Plasma metabolites in NZO/HILtJ mice infected with Plasmodium chabaudi versus uninfected controls

Female NZO/HILtJ mice, an obese strain prone to diabetes, were infected intraperitoneally with red blood cells carrying the rodent malaria parasite Plasmodium chabaudi, and controls received vehicle. Plasma was collected by cardiac puncture at daily time points during acute infection and profiled by untargeted GC/LC-MS metabolomics. The infected animals are pooled across days of infection.

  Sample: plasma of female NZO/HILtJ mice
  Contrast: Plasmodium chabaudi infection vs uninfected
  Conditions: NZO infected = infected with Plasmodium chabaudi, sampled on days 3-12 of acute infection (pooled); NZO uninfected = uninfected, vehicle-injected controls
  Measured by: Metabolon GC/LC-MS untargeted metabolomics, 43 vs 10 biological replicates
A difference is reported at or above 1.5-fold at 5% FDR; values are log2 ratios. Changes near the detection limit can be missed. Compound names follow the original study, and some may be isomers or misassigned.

Of 740 compounds tested, 64 were higher and 50 lower in “NZO infected” than in “NZO uninfected”.

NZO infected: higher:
name	log2_fold_change
Bilirubin	+5.1
Itaconic acid	+4.0
Bilirubin (tentative)	+2.9
Phenylacetylcarnitine	+2.4
Tauromuricholic acid	+2.3
alpha-Tocopherol	+2.0
Taurohyodeoxycholic acid	+2.0
Taurocholic acid	+1.8
Tauroursodeoxycholic acid	+1.8
Methylsuccinic acid	+1.6
MG 20:2 (tentative)	+1.6
3-Ureidopropionic acid	+1.6
Thymine	+1.5
MG 22:6	+1.4
Kynurenine	+1.4
Taurochenodeoxycholic acid	+1.4
Biliverdin	+1.4
DG 18:2_22:6 (tentative)	+1.3
LacCer 18:1;O2/16:0	+1.2
DG 16:1_18:2 (tentative)	+1.2
Orotic acid	+1.2
gamma-Tocopherol or beta-Tocopherol	+1.2
DG 18:2_18:3 (tentative)	+1.2
DG 18:2_20:4 (tentative)	+1.2
Guanosine	+1.2
3-Ureidoisobutyric acid	+1.1
N-Acetylkynurenine	+1.1
Dihydrothymine	+1.0
1-Methylhistidine	+1.0
N6,N6-Dimethyllysine	+1.0
DG 16:0_20:4 (tentative)	+1.0
MG 20:2	+1.0
Uracil	+1.0
DG 18:1_18:2	+1.0
gamma-Glutamylalanine	+0.9
2'-Deoxyuridine	+0.9
Arabinose	+0.9
DG 16:1_18:2 or DG 16:0_18:3 (tentative)	+0.9
3,4-Dihydroxybutyric acid	+0.9
PE 18:0/22:6 (tentative)	+0.9
DG 18:2_18:2 (tentative)	+0.9
5,6-Dihydrouracil	+0.9
N-Acetyl-beta-alanine	+0.9
DG 16:0_18:2 (tentative)	+0.8
DG 18:1_20:4 (tentative)	+0.8
N-Acetylglucosamine or N-Acetylgalactosamine	+0.8
Putrescine	+0.8
2'-Deoxycytidine	+0.8
CAR 22:1 (tentative)	+0.8
N-Acetyl-1-methylhistidine (tentative)	+0.8
MG 18:3	+0.8
N1-Acetylspermidine	+0.7
DG 18:1_18:1 (tentative)	+0.7
Thymidine	+0.7
C-Glycosyltryptophan	+0.7
Pimeloylcarnitine or 3-Methyladipoylcarnitine	+0.7
Dihydrobiopterin	+0.7
MG 18:2	+0.7
Hydroxyasparagine (tentative)	+0.6
Pipecolic acid	+0.6
Sulfate (tentative)	+0.6
1-Methyl-4-imidazoleacetic acid	+0.6
N6-Carbamoylthreonyladenosine	+0.6
gamma-Glutamylglycine	+0.6

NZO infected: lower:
molecule	log2_fold_change
Homoarginine	-2.2
1-Methylinosine	-2.0
S-Adenosylhomocysteine	-1.8
Nicotinamide riboside	-1.7
Nicotinic acid riboside	-1.6
Serotonin	-1.6
Cinnamoylglycine	-1.5
Xanthosine	-1.5
3-Hydroxystearic acid	-1.4
Heme	-1.4
2-Oxoglutaric acid	-1.3
Methyl indole-3-acetate	-1.2
PE P-16:0/18:2 (tentative)	-1.2
ADP-ribose	-1.1
PC P-16:0/18:2 (tentative)	-1.1
HexCer 41:2;O2 (tentative)	-1.0
N-Formylanthranilic acid	-1.0
Adenine	-1.0
Daidzein sulfate	-1.0
Salicyluric acid	-0.9
3-Acetylphenol sulfate	-0.9
SM 18:0;O2/22:0 (tentative)	-0.9
Indolepropionylglycine	-0.9
LPI 18:2 (tentative)	-0.9
Genistein sulfate (tentative)	-0.9
2-Oxoadipic acid	-0.9
N1-Methyl-2-pyridone-5-carboxamide	-0.9
PE P-18:0/18:2 (tentative)	-0.8
N-Acetylhomocitrulline	-0.8
3-Phosphoglyceric acid	-0.8
Mannitol or Sorbitol	-0.8
Nicotinamide N-oxide	-0.8
Guaiacol sulfate	-0.7
Carotene diol	-0.7
Histamine	-0.7
N-Acetylcitrulline	-0.7
N2,N2-Dimethylguanosine	-0.7
SM 41:2;O2 (tentative)	-0.7
PC P-16:0/18:1 (tentative)	-0.7
SM 18:1;O2/16:0;O (tentative)	-0.7
Phenol glucuronide	-0.7
Imidazolepropionic acid	-0.7
PI 18:0/18:2	-0.6
LPC 18:3 (tentative)	-0.6
SM 31:1;O2 (tentative)	-0.6
PC P-16:0/16:0 (tentative)	-0.6
PE 16:0/16:0 (tentative)	-0.6
2-Oxoarginine (tentative)	-0.6
Indoleacetylglycine	-0.6
SM 39:1;O2 (tentative)	-0.6

Bilirubin and biliverdin, products of heme breakdown, are strongly raised, in keeping with destruction of red blood cells by the parasite. Itaconic acid, which activated macrophages make, and kynurenine from tryptophan catabolism also rise, as do several taurine-conjugated bile acids. Serotonin and homoarginine fall.